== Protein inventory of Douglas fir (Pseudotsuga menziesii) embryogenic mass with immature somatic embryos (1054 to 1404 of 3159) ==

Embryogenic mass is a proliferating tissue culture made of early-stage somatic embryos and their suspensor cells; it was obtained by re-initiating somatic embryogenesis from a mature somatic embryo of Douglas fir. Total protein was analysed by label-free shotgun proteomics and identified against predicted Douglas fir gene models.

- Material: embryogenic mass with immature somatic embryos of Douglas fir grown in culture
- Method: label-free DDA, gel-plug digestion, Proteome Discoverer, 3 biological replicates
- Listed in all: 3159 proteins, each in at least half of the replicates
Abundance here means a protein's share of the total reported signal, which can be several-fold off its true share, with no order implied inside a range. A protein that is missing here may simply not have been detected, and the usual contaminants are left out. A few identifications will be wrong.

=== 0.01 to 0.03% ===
- PSME_00000075-RA, alpha-mannosidase-like
- PSME_00000168-RA, villin-3
- PSME_00000179-RA, ADP-ribosylation factor GTPase-activating protein AGD7
- PSME_00000181-RA, 26S proteasome AAA-ATPase subunit family protein
- PSME_00000450-RA, probable nucleolar protein 5-2
- PSME_00000474-RA, mitotic checkpoint protein BUB3.1
- PSME_00000510-RA, serine/threonine protein phosphatase 2A 59 kDa regulatory subunit B' gamma isoform-like
- PSME_00000579-RA, clustered mitochondria protein isoform X1
- PSME_00000594-RA, putative 4-hydroxy-4-methyl-2-oxoglutarate aldolase 2
- PSME_00000653-RA, catalytic, putative
- PSME_00000805-RA, acid phosphatase 1-like
- PSME_00000864-RA, glutathione S-transferase L3-like isoform X1
- PSME_00000974-RA, signal recognition particle receptor subunit beta-like
- PSME_00000976-RA, hsp70-binding protein 1-like
- PSME_00001066-RA, protein transport protein SEC23
- PSME_00001420-RA, tryptophan--tRNA ligase, cytoplasmic
- PSME_00001470-RA, proline synthase co-transcribed bacterial homolog protein isoform X2
- PSME_00001539-RA, signal recognition particle 54 kDa protein 2-like
- PSME_00001805-RA, mitochondrial acidic protein MAM33-like
- PSME_00001906-RA, 2-oxoacid-dependent dioxygenase
- PSME_00001914-RA, thiol protease aleurain-like
- PSME_00001927-RA, alanine aminotransferase 2
- PSME_00001960-RA, CTP synthase-like isoform X2
- PSME_00002064-RA, small nuclear ribonucleoprotein Sm D1-like
- PSME_00002089-RA, heat shock protein 83-like
- PSME_00002205-RA, asparagine--tRNA ligase, cytoplasmic 1-like
- PSME_00002213-RA, NEDD8-conjugating enzyme Ubc12-like isoform X1
- PSME_00002297-RA, enolase 1-like
- PSME_00002423-RA, ribosome-recycling factor, chloroplastic isoform X1
- PSME_00002468-RA, ubiquitin domain-containing protein DSK2a-like
- PSME_00002523-RA, V-type proton ATPase subunit a3
- PSME_00002622-RA, dnaJ homolog subfamily B member 4-like
- PSME_00002720-RA, 40S ribosomal protein S14
- PSME_00002859-RA, elongation factor Ts, mitochondrial
- PSME_00002972-RA, plasma membrane-associated cation-binding protein 1
- PSME_00003097-RA, Mitogen-activated protein kinase kinase 6
- PSME_00003124-RA, UDP-glucose:glycoprotein glucosyltransferase
- PSME_00003477-RA, probable protein phosphatase 2C 76
- PSME_00003708-RA, far upstream element-binding protein 1-like
- PSME_00003831-RA, formin-1 isoform X1
- PSME_00003897-RA, protein argonaute 10, partial
- PSME_00003973-RA, ABC transporter F family member 3
- PSME_00004120-RA, translocon-associated protein, beta subunit precursor, putative
- PSME_00004251-RA, glycoside hydrolase family 18 protein
- PSME_00004334-RA, dentin sialophosphoprotein-like isoform X4
- PSME_00004503-RA, probable bifunctional methylthioribulose-1-phosphate dehydratase/enolase-phosphatase E1 1
- PSME_00004716-RA, valine--tRNA ligase
- PSME_00004725-RA, beta-fructofuranosidase, insoluble isoenzyme CWINV1 isoform X1
- PSME_00004775-RA, peptide methionine sulfoxide reductase A1-like
- PSME_00004883-RA, carbonic anhydrase 2-like
- PSME_00004919-RA, chaperone protein ClpB3, mitochondrial
- PSME_00004982-RA, beta-glucosidase 24-like
- PSME_00005067-RA, target of Myb protein 1
- PSME_00005124-RA, hexokinase-2-like
- PSME_00005258-RA, enolase
- PSME_00005563-RA, vacuolar protein sorting-associated protein 4B
- PSME_00005834-RA, translocase of chloroplast 34, chloroplastic
- PSME_00005937-RA, calnexin homolog
- PSME_00005952-RA, serine hydroxymethyltransferase, mitochondrial
- PSME_00006062-RA, 116 kDa U5 small nuclear ribonucleoprotein component
- PSME_00006219-RA, 4-coumarate--CoA ligase-like 7
- PSME_00006322-RA, imidazole glycerol phosphate synthase hisHF, chloroplastic isoform X1
- PSME_00006455-RA, 65-kDa microtubule-associated protein 1
- PSME_00006615-RA, DNA replication licensing factor MCM7-like isoform X2
- PSME_00006668-RA, nuclear pore complex protein NUP155
- PSME_00006766-RA, acyl-coenzyme A thioesterase 9, mitochondrial
- PSME_00006791-RA, non-symbiotic hemoglobin, putative
- PSME_00007283-RA, Cullin-associated and neddylation dissociated
- PSME_00007364-RA, glycine-rich protein DOT1
- PSME_00007504-RA, histidinol dehydrogenase, chloroplastic isoform X1
- PSME_00007659-RA, ER membrane protein complex subunit 7 homolog isoform X2
- PSME_00007744-RA, probable inactive receptor kinase At5g10020
- PSME_00007870-RA, THO complex subunit 4D
- PSME_00007931-RA, LOW QUALITY PROTEIN: presequence protease 1, chloroplastic/mitochondrial-like, partial
- PSME_00007963-RA, glycerate dehydrogenase isoform X1
- PSME_00008063-RA, coatomer subunit beta-1
- PSME_00008449-RA, ubiquitin-conjugating enzyme E2 variant 1D-like
- PSME_00008982-RA, phosphoribosylglycinamide formyltransferase, chloroplastic
- PSME_00009045-RA, hypersensitive-induced response protein 1
- PSME_00009107-RA, dynamin-related protein 3A
- PSME_00009108-RA, dynamin-related protein 3A
- PSME_00009589-RA, acyl-CoA-binding domain-containing protein 4-like isoform X2
- PSME_00009697-RA, RNA-binding protein 8A
- PSME_00009858-RA, amidophosphoribosyltransferase, chloroplastic-like
- PSME_00009881-RA, glucose-6-phosphate 1-dehydrogenase, cytoplasmic isoform
- PSME_00010083-RA, tropinone reductase homolog At1g07440-like isoform X1
- PSME_00010223-RA, tetraketide alpha-pyrone reductase 2-like
- PSME_00010258-RA, protein transport protein Sec24-like At3g07100
- PSME_00010498-RA, glutathione S-transferase, amino-terminal domain protein
- PSME_00010708-RA, glutathione S-transferase F10-like
- PSME_00010716-RA, acyl-CoA-binding domain-containing protein 4
- PSME_00010785-RA, 10 kDa chaperonin-like
- PSME_00010984-RA, enhancer of mRNA-decapping protein 4
- PSME_00011004-RA, cell division protein FtsZ homolog 1, chloroplastic
- PSME_00011062-RA, NEDD8-activating enzyme E1 catalytic subunit
- PSME_00011074-RA, pleckstrin homology domain-containing family A member 8-like
- PSME_00011086-RA, 60S ribosomal protein L7a
- PSME_00011312-RA, plastidic glucose transporter 4-like
- PSME_00011424-RA, 60S acidic ribosomal protein P1-like isoform X1
- PSME_00011481-RA, late embryogenesis abundant protein Lea14-A
- PSME_00011516-RA, Strictosidine synthase-like 3
- PSME_00011670-RA, putative clathrin assembly protein At5g35200
- PSME_00012237-RA, NADPH--cytochrome P450 reductase-like
- PSME_00012373-RA, putative methyltransferase DDB_G0268948
- PSME_00012512-RA, NAD-dependent malic enzyme 62 kDa isoform, mitochondrial
- PSME_00012516-RA, alpha-glucan phosphorylase, H isozyme-like
- PSME_00012742-RA, probable methyltransferase PMT5 isoform X1
- PSME_00012753-RA, latex abundant family protein
- PSME_00012822-RA, not_annotated
- PSME_00012845-RA, 60S ribosomal protein L7a
- PSME_00013096-RA, 2-oxoglutarate dehydrogenase, mitochondrial-like
- PSME_00013250-RA, heterogeneous nuclear ribonucleoprotein Q isoform X2
- PSME_00013274-RA, glutathione synthetase, chloroplastic
- PSME_00013311-RA, RAB GTPase homolog B1C
- PSME_00013351-RA, chaperonin 60 subunit beta 2, chloroplastic isoform X2
- PSME_00013697-RA, oxysterol-binding protein-related protein 3A
- PSME_00013809-RA, 4-coumarate--CoA ligase-like 5
- PSME_00013828-RA, beta-adaptin-like protein C
- PSME_00013948-RA, fatty acyl-CoA reductase 2-like isoform X2
- PSME_00013998-RA, protein transport protein Sec24-like At4g32640 isoform X2
- PSME_00014007-RA, RNA polymerase II degradation factor 1-like isoform X3
- PSME_00014107-RA, chaperone protein ClpB3, chloroplastic
- PSME_00014113-RA, WD-40 repeat-containing protein MSI1
- PSME_00014230-RA, 26S proteasome non-ATPase regulatory subunit 4 homolog
- PSME_00015026-RA, UDP-glucuronic acid decarboxylase 5
- PSME_00015091-RA, beta-glucosidase 12-like isoform X2
- PSME_00015161-RA, protein FAM98B
- PSME_00015524-RA, RNA-binding family protein
- PSME_00015538-RA, probable N-acetyl-gamma-glutamyl-phosphate reductase, chloroplastic
- PSME_00015876-RA, peptidyl-prolyl cis-trans isomerase CYP22
- PSME_00015981-RA, ABC transporter F family member 1-like
- PSME_00016293-RA, deSI-like protein At4g17486
- PSME_00016437-RA, LIM domain-containing protein WLIM1 isoform X1
- PSME_00016462-RA, peroxidase 72-like
- PSME_00016532-RA, probable inactive purple acid phosphatase 1
- PSME_00016643-RA, 8-hydroxygeraniol dehydrogenase-like
- PSME_00016651-RA, nascent polypeptide-associated complex subunit alpha-like protein 1
- PSME_00016703-RA, ran-binding protein 1 homolog b
- PSME_00016739-RA, bifunctional protein FolD 2
- PSME_00016744-RA, 60S ribosomal protein L32-1
- PSME_00016773-RA, transcription initiation factor IIB
- PSME_00016954-RA, LOW QUALITY PROTEIN: probable calcium-binding protein CML49
- PSME_00017189-RA, alpha-galactosidase/alpha-n-acetylgalactosaminidase, putative
- PSME_00017190-RA, probable alpha-galactosidase
- PSME_00017503-RA, eukaryotic translation initiation factor 4E-1-like
- PSME_00017523-RA, xyloglucan endotransglucosylase/hydrolase protein 9-like
- PSME_00017674-RA, probable methyltransferase PMT14
- PSME_00017679-RA, protein SGT1 homolog
- PSME_00017914-RA, acyl-CoA-binding domain-containing protein 4-like isoform X3
- PSME_00018126-RA, la-related protein 6B isoform X2
- PSME_00018174-RA, not_annotated
- PSME_00018305-RA, probable nucleoredoxin 1
- PSME_00018317-RA, protein TOC75-3, chloroplastic
- PSME_00018393-RA
- PSME_00018679-RA, 70 kDa peptidyl-prolyl isomerase-like isoform X1
- PSME_00018749-RA, LOW QUALITY PROTEIN: GMP synthase
- PSME_00018830-RA, L-ascorbate oxidase homolog
- PSME_00019295-RA, probable inactive receptor kinase At2g26730
- PSME_00019311-RA, nicotinate phosphoribosyltransferase isoform X2
- PSME_00019330-RA, reticulon-like protein B1
- PSME_00019335-RA, probable aspartyl aminopeptidase isoform X1
- PSME_00019388-RA, nascent polypeptide-associated complex subunit alpha-like protein 1
- PSME_00019422-RA, 33 kDa ribonucleoprotein, chloroplastic
- PSME_00019467-RA, splicing factor U2af large subunit B-like isoform X2
- PSME_00019619-RA, 40S ribosomal protein S24-1
- PSME_00019784-RA, protein TOC75-3, chloroplastic-like
- PSME_00019987-RA, zinc finger protein GIS2
- PSME_00020210-RA, putative glucose-6-phosphate 1-epimerase
- PSME_00020361-RA, Neutral/alkaline non-lysosomal ceramidase isoform 2
- PSME_00020382-RA, outer envelope pore protein 16, chloroplastic
- PSME_00020464-RA, phosphoglycerate kinase
- PSME_00020902-RA, bark storage protein A
- PSME_00020935-RA, hydroxyacylglutathione hydrolase cytoplasmic
- PSME_00021033-RA, ubiquitin receptor RAD23d
- PSME_00021405-RA, uridylyltransferase-related family protein
- PSME_00022277-RA, 2-oxoglutarate (2OG) and Fe(II)-dependent oxygenase superfamily protei
- PSME_00022324-RA, D-3-phosphoglycerate dehydrogenase 1, chloroplastic
- PSME_00022344-RA, phenylalanine ammonia-lyase-like
- PSME_00022433-RA, ubiquitin carboxyl-terminal hydrolase 14
- PSME_00022434-RA, ubiquitin carboxyl-terminal hydrolase 14 isoform X2
- PSME_00022499-RA, methionine S-methyltransferase
- PSME_00022541-RA, apoptotic chromatin condensation inducer in the nucleus isoform X1
- PSME_00022708-RA, lysosomal Pro-X carboxypeptidase-like
- PSME_00022751-RA, 60S acidic ribosomal protein P2-like
- PSME_00022827-RA, omega-amidase,chloroplastic-like isoform X1
- PSME_00022879-RA, myosin heavy chain, skeletal muscle
- PSME_00022884-RA, Binding isoform 1
- PSME_00023019-RA, uninformative
- PSME_00023597-RA, U-box domain-containing protein 30
- PSME_00023643-RA, selenoprotein O-like, partial
- PSME_00023672-RA, eukaryotic translation initiation factor 3 subunit B-like
- PSME_00023779-RA, probable phospholipid hydroperoxide glutathione peroxidase
- PSME_00023958-RA, homoserine kinase
- PSME_00023993-RA, Ras-related protein RABE1c
- PSME_00024021-RA, eukaryotic translation initiation factor 3 subunit L-like
- PSME_00024203-RA, ubiquitin-like modifier-activating enzyme atg7
- PSME_00024357-RA, protein arginine N-methyltransferase PRMT10
- PSME_00024393-RA, proline-rich receptor-like protein kinase PERK15
- PSME_00024470-RA, ubiquitin domain-containing protein DSK2a-like
- PSME_00024977-RA, succinate-semialdehyde dehydrogenase, mitochondrial isoform X2
- PSME_00025090-RA, probable L-ascorbate peroxidase 4-like
- PSME_00025338-RA, threonine dehydratase biosynthetic, chloroplastic
- PSME_00025544-RA, putative glucose-6-phosphate 1-epimerase
- PSME_00025607-RA, calcium-transporting ATPase 4, endoplasmic reticulum-type
- PSME_00025634-RA, DNA ligase 1
- PSME_00025842-RA, internal alternative NAD(P)H-ubiquinone oxidoreductase A1, mitochondrial-like
- PSME_00025936-RA, glucose-6-phosphate/phosphate translocator 2, chloroplastic-like
- PSME_00025971-RA, methionine aminopeptidase 1A
- PSME_00026233-RA, 1,4-dihydroxy-2-naphthoyl-CoA thioesterase 1-like
- PSME_00026541-RA, reticulon-like protein B2
- PSME_00026624-RA, Stearoy-ACP desaturase
- PSME_00026715-RA, 10 kDa chaperonin-like
- PSME_00026766-RA, RNA demethylase ALKBH5-like
- PSME_00026768-RA, prolyl endopeptidase-like
- PSME_00026778-RA, multiple organellar RNA editing factor 2, chloroplastic-like
- PSME_00026861-RA, pectinesterase-like
- PSME_00026942-RA, pyruvate kinase isozyme A, chloroplastic
- PSME_00027043-RA, glucan endo-1,3-beta-glucosidase 3 isoform X2
- PSME_00027052-RA, stromal cell-derived factor 2-like protein
- PSME_00027074-RA, glucan endo-1,3-beta-glucosidase 8-like
- PSME_00027085-RA, double-stranded RNA-binding protein 1-like
- PSME_00027127-RA, RNA-binding protein 47-like
- PSME_00027142-RA, aldo-keto reductase family 4 member C9
- PSME_00027843-RA, amidase 1-like isoform X1
- PSME_00027881-RA, hepatoma-derived growth factor-related protein 2-like
- PSME_00027910-RA, aldo-keto reductase, putative
- PSME_00028051-RA, outer envelope pore protein 16-2, chloroplastic-like isoform X2
- PSME_00028205-RA, single-stranded DNA-binding protein, mitochondrial-like isoform X1
- PSME_00028527-RA, lysosomal Pro-X carboxypeptidase isoform X1
- PSME_00028685-RA, outer envelope pore protein 16-3, chloroplastic/mitochondrial
- PSME_00028912-RA, serine carboxypeptidase-like 45
- PSME_00029973-RA, scopoletin glucosyltransferase
- PSME_00030153-RA, lysosomal beta glucosidase-like
- PSME_00030482-RA, probable glutamyl endopeptidase, chloroplastic isoform X3
- PSME_00030823-RA, peptide-N4-(N-acetyl-beta-glucosaminyl)asparagine amidase A-like isoform X3
- PSME_00030831-RA, peroxisomal (S)-2-hydroxy-acid oxidase GLO1-like
- PSME_00030975-RA, NEDD8-activating enzyme E1 regulatory subunit-like
- PSME_00031061-RA, outer envelope pore protein 37, chloroplastic
- PSME_00031103-RA, MA3 domain-containing protein isoform 1
- PSME_00031614-RA, heat shock 70 kDa protein, mitochondrial-like
- PSME_00031680-RA, delta-aminolevulinic acid dehydratase, chloroplastic isoform X1
- PSME_00031690-RA, transcription factor BTF3 homolog 4-like isoform X1
- PSME_00031787-RA, bifunctional 3-dehydroquinate dehydratase/shikimate dehydrogenase, chloroplastic isoform X1
- PSME_00032528-RA, 60S ribosomal protein L36-2-like
- PSME_00032758-RA, glutathione reductase, chloroplastic
- PSME_00033191-RA, acetyl-coenzyme A carboxylase carboxyl transferase subunit alpha, chloroplastic
- PSME_00033236-RA, NADH dehydrogenase
- PSME_00033304-RA, 60S ribosomal protein L35-like
- PSME_00034056-RA, omega-hydroxypalmitate O-feruloyl transferase-like isoform X2
- PSME_00034116-RA, nodal modulator 3
- PSME_00034449-RA, G2484-1 protein, putative isoform 1
- PSME_00034634-RA, dolichyl-diphosphooligosaccharide--protein glycosyltransferase subunit STT3B
- PSME_00034975-RA, enhanced disease susceptibility protein
- PSME_00035333-RA, NADH--cytochrome b5 reductase 1-like
- PSME_00035421-RA, 60S ribosomal protein L38
- PSME_00035517-RA, coatomer subunit epsilon-1
- PSME_00035569-RA, peroxisomal membrane protein PEX14-like isoform X3
- PSME_00035580-RA, NHP2-like protein 1
- PSME_00035705-RA, arginine biosynthesis bifunctional protein ArgJ, chloroplastic
- PSME_00035817-RA, ras GTPase-activating protein-binding protein 1
- PSME_00036090-RA, importin subunit beta-1
- PSME_00036395-RA, NADP-dependent glyceraldehyde-3-phosphate dehydrogenase-like
- PSME_00036706-RA, DEAD-box ATP-dependent RNA helicase 37-like
- PSME_00036809-RA, nucleoside diphosphate kinase 2, chloroplastic
- PSME_00036920-RA, nucleolar protein 56-like
- PSME_00037049-RA, DEAD-box ATP-dependent RNA helicase 37-like
- PSME_00037360-RA, 60S ribosomal protein L10a-1-like
- PSME_00037418-RA, mavicyanin
- PSME_00037499-RA, 37S ribosomal protein S9, mitochondrial
- PSME_00037603-RA, probable ADP-ribosylation factor GTPase-activating protein AGD8
- PSME_00037609-RA, lipoamide acyltransferase component of branched-chain alpha-keto acid dehydrogenase complex, mitochondrial
- PSME_00037713-RA, 40S ribosomal protein S15-like
- PSME_00037876-RA, cell wall integrity protein scw1
- PSME_00037989-RA, serine/threonine-protein kinase SRK2E isoform X2
- PSME_00038780-RA, ATP-dependent zinc metalloprotease FTSH 10, mitochondrial-like
- PSME_00038947-RA, chalcone--flavonone isomerase isoform X1
- PSME_00038973-RA, arogenate dehydratase/prephenate dehydratase 6, chloroplastic-like
- PSME_00038982-RA, pyrophosphate-energized vacuolar membrane proton pump-like
- PSME_00039135-RA, alpha-soluble NSF attachment protein-like
- PSME_00039171-RA, haloacid dehalogenase-like hydrolase domain-containing protein 3
- PSME_00039228-RA, probable receptor protein kinase TMK1
- PSME_00039505-RA, xylulose kinase-like isoform X3
- PSME_00039708-RA
- PSME_00040829-RA, probable polygalacturonase
- PSME_00040846-RA, 2-oxoacid-dependent dioxygenase
- PSME_00040920-RA, histone H4-like
- PSME_00041425-RA, annexin D1
- PSME_00041799-RA, LOW QUALITY PROTEIN: glutamate decarboxylase
- PSME_00041811-RA, serine/threonine-protein phosphatase BSL3
- PSME_00041914-RA, glycine--tRNA ligase 1, mitochondrial-like
- PSME_00042061-RA, NAD-dependent malic enzyme 62 kDa isoform, mitochondrial
- PSME_00042204-RA, ubiquitin-conjugating enzyme E2 4
- PSME_00042297-RA, glutathione s-transferase, putative
- PSME_00042446-RA, syntaxin-52
- PSME_00042482-RA, erlin-2-B
- PSME_00042786-RA, protein CLP1 homolog
- PSME_00042988-RA, acyl-coenzyme A oxidase 3, peroxisomal-like
- PSME_00043417-RA, probable 6-phosphogluconolactonase 4, chloroplastic-like
- PSME_00043465-RA, glucose-6-phosphate 1-dehydrogenase, chloroplastic-like isoform X2
- PSME_00043687-RA, eukaryotic initiation factor 4A-8
- PSME_00044004-RA, nitrogen regulatory protein P-II homolog
- PSME_00044122-RA, serine-threonine kinase receptor-associated protein-like
- PSME_00044312-RA, beta-adaptin-like protein A
- PSME_00044440-RA, endoglucanase 9
- PSME_00044522-RA, GDSL esterase/lipase At5g62930 isoform X2
- PSME_00044523-RA, protein COBRA-like isoform X1
- PSME_00044756-RA, cysteine proteinase inhibitor 12-like
- PSME_00044892-RA, splicing factor 3B subunit 3
- PSME_00044995-RA, activator of 90 kDa heat shock protein ATPase homolog
- PSME_00045033-RA, tubulin alpha-3 chain-like
- PSME_00045047-RA, protein YLS2-like
- PSME_00046252-RA, glutathione S-transferase U17-like
- PSME_00046263-RA, probable E3 ubiquitin-protein ligase ARI2
- PSME_00047111-RA, transcription factor Pur-alpha 1-like isoform X1
- PSME_00047154-RA, not_annotated
- PSME_00047213-RA, cell division cycle protein 48 homolog
- PSME_00047311-RA, GDSL esterase/lipase At1g28570-like isoform X3
- PSME_00047416-RA
- PSME_00047454-RA, peroxidase A2-like
- PSME_00047486-RA, methylcrotonoyl-CoA carboxylase beta chain, mitochondrial
- PSME_00047487-RA, 14-3-3 protein 4
- PSME_00047624-RA, dihydrolipoyllysine-residue acetyltransferase component 1 of pyruvate dehydrogenase complex, mitochondrial isoform X1
- PSME_00047810-RA, 40S ribosomal protein S25, putative
- PSME_00047891-RA, isopentenyl diphosphate isomerase
- PSME_00048225-RA, non-specific lipid-transfer protein-like
- PSME_00048255-RA, DAG protein, chloroplastic-like
- PSME_00048322-RA, histone deacetylase complex subunit SAP18
- PSME_00048747-RA, putative methyltransferase DDB_G0268948
- PSME_00048781-RA, aminoacylase-1 isoform X1
- PSME_00048815-RA, DNA-directed RNA polymerases II, IV and V subunit 3
- PSME_00048919-RA, cleavage and polyadenylation specificity factor subunit 3-I isoform X2
- PSME_00049168-RA, UBA and UBX domain-containing protein At4g15410
- PSME_00049448-RA, protein EXORDIUM-like 2
- PSME_00050554-RA, wall-associated receptor kinase-like 10
- PSME_00051101-RA, monothiol glutaredoxin-S17
- PSME_00051846-RA, eukaryotic peptide chain release factor subunit 1-3
- PSME_00052218-RA, probable polygalacturonase non-catalytic subunit JP650
- PSME_00052508-RA, protein PSP2
- PSME_00052927-RA, ubiquitin-conjugating enzyme E2 5A-like
- PSME_00052948-RA, 2-isopropylmalate synthase 2, chloroplastic
- PSME_00053212-RA, caldesmon-like isoform X2
- PSME_00053272-RA, DNA-binding family protein
- PSME_00053276-RA, heterogeneous nuclear ribonucleoprotein 1-like
- PSME_00053283-RA
- PSME_00053840-RA, 60S ribosomal protein L31
- PSME_00053923-RA, lipoamide acyltransferase component of branched-chain alpha-keto acid dehydrogenase complex, mitochondrial isoform X2
- PSME_00054246-RA, protein fluG isoform X2
- PSME_00055764-RA, probable splicing factor 3A subunit 1
- PSME_00056127-RA, acetyl-CoA carboxylase beta subunit (chloroplast)
- PSME_00056511-RA, aspartic proteinase nepenthesin-1-like
- PSME_00056531-RA, probable acetyltransferase NATA1-like